# Phospholipid hydroperoxide glutathione peroxidase (GPX4) in Bos taurus

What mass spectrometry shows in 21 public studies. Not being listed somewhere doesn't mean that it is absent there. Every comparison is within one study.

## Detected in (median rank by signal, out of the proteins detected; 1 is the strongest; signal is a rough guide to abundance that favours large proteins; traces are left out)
- sperm — rank 9 of 1700 (3 studies, 8 to 12)
- oocytes — rank 340 of 840 (1 study)
- corpus luteum — rank 680 of 1700 (1 study)
- embryo — rank 700 of 1700 (1 study)
- vitreous humor — rank 610 of 1200 (1 study)
- 8-12 cell embryo — rank 750 of 1600 (1 study)
- kidney — rank 1400 of 5200 (1 study)
- submandibular gland — rank 1100 of 3100 (1 study)
- 4-6 cell embryo — rank 840 of 1600 (1 study)
- myoblasts — rank 1600 of 4800 (1 study)
- cumulus cells — rank 1300 of 2100 (1 study)
- granulosa cells — rank 1900 of 4100 (1 study)
- blastocyst — rank 1500 of 2300 (1 study)
- arcuate nucleus — rank 2100 of 4300 (1 study)
- anterior pituitary — rank 2000 of 3800 (1 study)
- rumen epithelium — rank 1900 of 3000 (1 study)
- testis — rank 2600 of 4400 (1 study)

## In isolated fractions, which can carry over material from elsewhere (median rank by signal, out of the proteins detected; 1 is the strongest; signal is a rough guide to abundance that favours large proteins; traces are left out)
- lens cortex, insoluble fraction — rank 170 of 1200 (1 study)
- lens cortex, soluble fraction — rank 200 of 710 (1 study)
- vitreous humor, extracellular vesicles — rank 270 of 970 (1 study)
- heart, mitochondria — rank 640 of 3500 (1 study)
- ovarian cortex, decellularized extracellular matrix — rank 560 of 1900 (1 study)

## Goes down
- corpus luteum of German Fleckvieh dairy cows | estrous cycle day 8-12 vs day 5-7 | 2.2-fold (n=8)
- corpus luteum of German Fleckvieh dairy cows | pregnancy month >7 vs month 1-2 | 1.6-fold (n=8)

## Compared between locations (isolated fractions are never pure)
- insoluble fraction of lens cortex fiber cells from bovine lenses | outer cortex region 2 vs inner cortex | 1.7-fold lower (n=4)